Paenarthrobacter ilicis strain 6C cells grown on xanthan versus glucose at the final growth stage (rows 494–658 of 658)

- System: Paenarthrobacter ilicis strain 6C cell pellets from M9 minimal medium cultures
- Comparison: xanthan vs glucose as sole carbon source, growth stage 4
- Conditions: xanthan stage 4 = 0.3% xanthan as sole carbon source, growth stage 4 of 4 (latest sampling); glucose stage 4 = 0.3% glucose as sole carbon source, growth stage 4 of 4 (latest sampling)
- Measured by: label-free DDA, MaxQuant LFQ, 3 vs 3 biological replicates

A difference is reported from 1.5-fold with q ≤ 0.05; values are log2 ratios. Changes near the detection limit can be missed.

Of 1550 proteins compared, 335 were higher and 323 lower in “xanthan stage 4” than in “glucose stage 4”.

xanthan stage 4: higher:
Id,Description,Log2 ratio
chromosome_prot_GMCHHGAN_000195_185[locu,cyclase family protein,+0.8
chromosome_prot_GMCHHGAN_003542_3467[loc,SDR family oxidoreductase,+0.8
chromosome_prot_GMCHHGAN_001561_1526[loc,helix-turn-helix domain-containing protein,+0.8
chromosome_prot_GMCHHGAN_001035_1010[loc,carbon-nitrogen hydrolase family protein,+0.8
chromosome_prot_GMCHHGAN_001618_1583[loc,low specificity L-threonine aldolase,+0.8
panB,3-methyl-2-oxobutanoate hydroxymethyltransferase,+0.8
chromosome_prot_GMCHHGAN_003274_3206[loc,aminodeoxychorismate lyase,+0.8
chromosome_prot_GMCHHGAN_002167_2115[loc,DUF3052 domain-containing protein,+0.8
chromosome_prot_GMCHHGAN_003486_3411[loc,isocitrate lyase/phosphoenolpyruvate mutase family protein,+0.8
chromosome_prot_GMCHHGAN_001910_1866[loc,acyl-CoA dehydrogenase family protein,+0.8
chromosome_prot_GMCHHGAN_000699_682[locu,hypothetical protein,+0.8
chromosome_prot_GMCHHGAN_000939_914[locu,ABC transporter ATP-binding protein,+0.8
chromosome_prot_GMCHHGAN_003617_3542[loc,NAD-dependent epimerase/dehydratase family protein,+0.8
chromosome_prot_GMCHHGAN_000246_236[locu,hypothetical protein,+0.8
chromosome_prot_GMCHHGAN_000674_658[locu,aspartate aminotransferase family protein,+0.8
chromosome_prot_GMCHHGAN_002150_2099[loc,Nif3-like dinuclear metal center hexameric protein,+0.8
chromosome_prot_GMCHHGAN_001400_1370[loc,TrmH family RNA methyltransferase,+0.7
glgC,glucose-1-phosphate adenylyltransferase,+0.7
dut,dUTP diphosphatase,+0.7
trpC,indole-3-glycerol phosphate synthase TrpC,+0.7
chromosome_prot_GMCHHGAN_001123_1097[loc,TIGR03089 family protein,+0.7
clpB,ATP-dependent chaperone ClpB,+0.7
fusA,elongation factor G,+0.7
chromosome_prot_GMCHHGAN_002827_2760[loc,ABC transporter substrate-binding protein,+0.7
chromosome_prot_GMCHHGAN_002247_2193[loc,hypothetical protein,+0.7
guaB,IMP dehydrogenase,+0.7
chromosome_prot_GMCHHGAN_002455_2396[loc,TPM domain-containing protein,+0.7
chromosome_prot_GMCHHGAN_001221_1194[loc,hypothetical protein,+0.7
chromosome_prot_GMCHHGAN_000071_68[locus,YdeI/OmpD-associated family protein,+0.7
chromosome_prot_GMCHHGAN_000037_34[locus,VOC family protein,+0.7
chromosome_prot_GMCHHGAN_001009_984[locu,FG-GAP-like repeat-containing protein,+0.7
chromosome_prot_GMCHHGAN_001094_1068[loc,acetyl-CoA C-acetyltransferase,+0.7
dhaK,dihydroxyacetone kinase subunit DhaK,+0.7
chromosome_prot_GMCHHGAN_003488_3413[loc,universal stress protein,+0.7
chromosome_prot_GMCHHGAN_000940_915[locu,ABC transporter ATP-binding protein,+0.7
chromosome_prot_GMCHHGAN_000269_259[locu,hypothetical protein,+0.7
chromosome_prot_GMCHHGAN_001950_1906[loc,RNA polymerase-binding protein RbpA,+0.7
trpS,tryptophan--tRNA ligase,+0.7
chromosome_prot_GMCHHGAN_001718_1675[loc,methionine synthase,+0.7
chromosome_prot_GMCHHGAN_001465_1431[loc,bifunctional nuclease family protein,+0.7
chromosome_prot_GMCHHGAN_000708_690[locu,VOC family protein,+0.7
chromosome_prot_GMCHHGAN_000887_863[locu,FdhF/YdeP family oxidoreductase,+0.7
chromosome_prot_GMCHHGAN_000438_425[locu,enoyl-CoA hydratase/isomerase family protein,+0.7
chromosome_prot_GMCHHGAN_000060_57[locus,alpha/beta hydrolase,+0.7
chromosome_prot_GMCHHGAN_000687_671[locu,NAD(P)/FAD-dependent oxidoreductase,+0.7
ispG,flavodoxin-dependent (E)-4-hydroxy-3-methylbut-2-enyl-diphosphate synthase,+0.7
chromosome_prot_GMCHHGAN_000916_891[locu,CoA-acylating methylmalonate-semialdehyde dehydrogenase,+0.7
chromosome_prot_GMCHHGAN_000242_232[locu,hypothetical protein,+0.7
chromosome_prot_GMCHHGAN_002439_2380[loc,caspase family protein,+0.7
chromosome_prot_GMCHHGAN_002128_2080[loc,OsmC family protein,+0.7
ptsP,phosphoenolpyruvate--protein phosphotransferase,+0.7
chromosome_prot_GMCHHGAN_002333_2276[loc,L-threonylcarbamoyladenylate synthase,+0.7
chromosome_prot_GMCHHGAN_000446_433[locu,acyl-CoA dehydrogenase family protein,+0.7
chromosome_prot_GMCHHGAN_000214_204[locu,GNAT family N-acetyltransferase,+0.7
rsmI,16S rRNA (cytidine(1402)-2-O)-methyltransferase,+0.7
chromosome_prot_GMCHHGAN_001771_1728[loc,dienelactone hydrolase family protein,+0.7
chromosome_prot_GMCHHGAN_001809_1766[loc,L-threonylcarbamoyladenylate synthase,+0.6
gcvP,aminomethyl-transferring glycine dehydrogenase,+0.6
chromosome_prot_GMCHHGAN_002194_2142[loc,glucose-6-phosphate dehydrogenase,+0.6
chromosome_prot_GMCHHGAN_001147_1121[loc,4-(cytidine 5-diphospho)-2-C-methyl-D-erythritol kinase,+0.6
chromosome_prot_GMCHHGAN_001129_1103[loc,Trm112 family protein,+0.6
chromosome_prot_GMCHHGAN_002774_2708[loc,acyl-CoA dehydrogenase family protein,+0.6
chromosome_prot_GMCHHGAN_002562_2501[loc,SDR family NAD(P)-dependent oxidoreductase,+0.6
glpX,class II fructose-bisphosphatase,+0.6
chromosome_prot_GMCHHGAN_001444_1411[loc,bifunctional 2-methylcitrate synthase/citrate synthase,+0.6
gcvH,glycine cleavage system protein GcvH,+0.6
trxB,thioredoxin-disulfide reductase,+0.6
dhaM,dihydroxyacetone kinase phosphoryl donor subunit DhaM,+0.6
mca,mycothiol conjugate amidase Mca,+0.6
chromosome_prot_GMCHHGAN_002775_2709[loc,TetR/AcrR family transcriptional regulator,+0.6
ribD,bifunctional diaminohydroxyphosphoribosylaminopyrimidine deaminase/5-amino-6-(5-phosphoribosylamino)uracil reductase RibD,+0.6
chromosome_prot_GMCHHGAN_001219_1192[loc,hypothetical protein,+0.6
chromosome_prot_GMCHHGAN_000972_947[locu,adenosine deaminase,+0.6
chromosome_prot_GMCHHGAN_001460_1426[loc,MarR family winged helix-turn-helix transcriptional regulator,+0.6
chromosome_prot_GMCHHGAN_000137_128[locu,ATP-dependent Clp protease ATP-binding subunit,+0.6
chromosome_prot_GMCHHGAN_002737_2674[loc,CoA ester lyase,+0.6
chromosome_prot_GMCHHGAN_001799_1756[loc,5-3 exonuclease H3TH domain-containing protein,+0.6
chromosome_prot_GMCHHGAN_001249_1222[loc,NAD(P)/FAD-dependent oxidoreductase,+0.6
chromosome_prot_GMCHHGAN_002064_2020[loc,HIT domain-containing protein,+0.6
chromosome_prot_GMCHHGAN_000068_65[locus,D-2-hydroxyacid dehydrogenase family protein,+0.6
chromosome_prot_GMCHHGAN_003541_3466[loc,DUF6458 family protein,+0.6
chromosome_prot_GMCHHGAN_002297_2240[loc,MBL fold metallo-hydrolase,+0.6
chromosome_prot_GMCHHGAN_002833_2766[loc,sirohydrochlorin chelatase,+0.6
chromosome_prot_GMCHHGAN_002518_2457[loc,RNB domain-containing ribonuclease,+0.6
chromosome_prot_GMCHHGAN_000814_790[locu,amidohydrolase,+0.6
chromosome_prot_GMCHHGAN_003581_3506[loc,NADPH-dependent F420 reductase,+0.6
chromosome_prot_GMCHHGAN_000602_587[locu,sugar phosphate isomerase/epimerase family protein,+0.6

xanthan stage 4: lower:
Id,Protein name,Log2 ratio
tatA,Sec-independent protein translocase subunit TatA,-0.8
chromosome_prot_GMCHHGAN_002480_2419[loc,ferrochelatase,-0.8
chromosome_prot_GMCHHGAN_000282_272[locu,GAF and ANTAR domain-containing protein,-0.8
nusA,transcription termination factor NusA,-0.8
cls,cardiolipin synthase,-0.8
chromosome_prot_GMCHHGAN_000704_686[locu,prolyl oligopeptidase family protein,-0.8
chromosome_prot_GMCHHGAN_000008_8[locus_,DUF3566 domain-containing protein,-0.8
chromosome_prot_GMCHHGAN_000575_560[locu,type II toxin-antitoxin system VapB family antitoxin,-0.8
chromosome_prot_GMCHHGAN_001934_1890[loc,tRNA (adenine-N1)-methyltransferase,-0.8
carB,carbamoyl-phosphate synthase large subunit,-0.8
glf,UDP-galactopyranose mutase,-0.8
chromosome_prot_GMCHHGAN_003743_3667[loc,NUDIX hydrolase,-0.8
gyrB,DNA topoisomerase (ATP-hydrolyzing) subunit B,-0.8
rplK,50S ribosomal protein L11,-0.8
rplC,50S ribosomal protein L3,-0.8
ppgK,polyphosphate--glucose phosphotransferase,-0.8
rplN,50S ribosomal protein L14,-0.8
chromosome_prot_GMCHHGAN_003419_3344[loc,serine hydrolase domain-containing protein,-0.8
rplM,50S ribosomal protein L13,-0.8
chromosome_prot_GMCHHGAN_000371_361[locu,universal stress protein,-0.8
chromosome_prot_GMCHHGAN_000573_558[locu,stealth family protein,-0.8
groES,co-chaperone GroES,-0.8
chromosome_prot_GMCHHGAN_002951_2884[loc,helix-turn-helix domain-containing protein,-0.8
chromosome_prot_GMCHHGAN_003715_3639[loc,cyclase family protein,-0.8
raiA,ribosome-associated translation inhibitor RaiA,-0.8
sdhA,succinate dehydrogenase flavoprotein subunit,-0.8
chromosome_prot_GMCHHGAN_000288_278[locu,HAD family hydrolase,-0.7
serS,serine--tRNA ligase,-0.7
thrB,homoserine kinase,-0.7
chromosome_prot_GMCHHGAN_002471_2410[loc,substrate-binding periplasmic protein,-0.7
hpaH,"2-oxo-hept-4-ene-1,7-dioate hydratase",-0.7
chromosome_prot_GMCHHGAN_002771_2705[loc,Tat pathway signal protein,-0.7
rplE,50S ribosomal protein L5,-0.7
chromosome_prot_GMCHHGAN_002526_2465[loc,DUF1003 domain-containing protein,-0.7
paaK,phenylacetate--CoA ligase PaaK,-0.7
chromosome_prot_GMCHHGAN_001108_1082[loc,GNAT family N-acetyltransferase,-0.7
rpmA,50S ribosomal protein L27,-0.7
chromosome_prot_GMCHHGAN_001154_1127[loc,50S ribosomal protein L25/general stress protein Ctc,-0.7
chromosome_prot_GMCHHGAN_000180_170[locu,serine hydrolase domain-containing protein,-0.7
chromosome_prot_GMCHHGAN_001515_1481[loc,bifunctional,-0.7
chromosome_prot_GMCHHGAN_001978_1934[loc,DUF3043 domain-containing protein,-0.7
chromosome_prot_GMCHHGAN_002171_2119[loc,beta-ketoacyl-ACP synthase III,-0.7
chromosome_prot_GMCHHGAN_003067_2999[loc,hypothetical protein,-0.7
sufC,Fe-S cluster assembly ATPase SufC,-0.7
purD,phosphoribosylamine--glycine ligase,-0.7
argH,argininosuccinate lyase,-0.7
chromosome_prot_GMCHHGAN_001898_1855[loc,alpha-E domain-containing protein,-0.7
chromosome_prot_GMCHHGAN_003427_3352[loc,IclR family transcriptional regulator,-0.7
chromosome_prot_GMCHHGAN_002324_2267[loc,F0F1 ATP synthase subunit delta,-0.7
chromosome_prot_GMCHHGAN_000480_467[locu,hypothetical protein,-0.7
chromosome_prot_GMCHHGAN_001970_1926[loc,Rieske 2Fe-2S domain-containing protein,-0.7
serC,phosphoserine transaminase,-0.7
chromosome_prot_GMCHHGAN_002172_2120[loc,acyl carrier protein,-0.7
chromosome_prot_GMCHHGAN_001327_1297[loc,extracellular solute-binding protein,-0.7
chromosome_prot_GMCHHGAN_002473_2412[loc,amino acid ABC transporter ATP-binding protein,-0.7
chromosome_prot_GMCHHGAN_001690_1647[loc,glucose 1-dehydrogenase,-0.7
chromosome_prot_GMCHHGAN_000483_470[locu,DUF3151 domain-containing protein,-0.7
chromosome_prot_GMCHHGAN_003741_3665[loc,histidine phosphatase family protein,-0.7
chromosome_prot_GMCHHGAN_001991_1947[loc,PhoH family protein,-0.6
argF,ornithine carbamoyltransferase,-0.6
rpsB,30S ribosomal protein S2,-0.6
chromosome_prot_GMCHHGAN_001495_1461[loc,FtsQ-type POTRA domain-containing protein,-0.6
chromosome_prot_GMCHHGAN_002265_2208[loc,cysteine desulfurase family protein,-0.6
chromosome_prot_GMCHHGAN_001207_1180[loc,acyl-CoA carboxylase subunit beta,-0.6
rplI,50S ribosomal protein L9,-0.6
chromosome_prot_GMCHHGAN_002555_2494[loc,ABC transporter substrate-binding protein,-0.6
sepH,septation protein SepH,-0.6
chromosome_prot_GMCHHGAN_003499_3424[loc,histidine phosphatase family protein,-0.6
chromosome_prot_GMCHHGAN_002651_2589[loc,DNA-directed RNA polymerase subunit alpha,-0.6
chromosome_prot_GMCHHGAN_001364_1334[loc,MogA/MoaB family molybdenum cofactor biosynthesis protein,-0.6
dapD,"2,3,4,5-tetrahydropyridine-2,6-dicarboxylate N-succinyltransferase",-0.6
rpmD,50S ribosomal protein L30,-0.6
metG,methionine--tRNA ligase,-0.6
gyrA,DNA gyrase subunit A,-0.6
sufD,Fe-S cluster assembly protein SufD,-0.6
chromosome_prot_GMCHHGAN_002255_2198[loc,malate:quinone oxidoreductase,-0.6
dapA,4-hydroxy-tetrahydrodipicolinate synthase,-0.6
sdhC,"succinate dehydrogenase, cytochrome b556 subunit",-0.6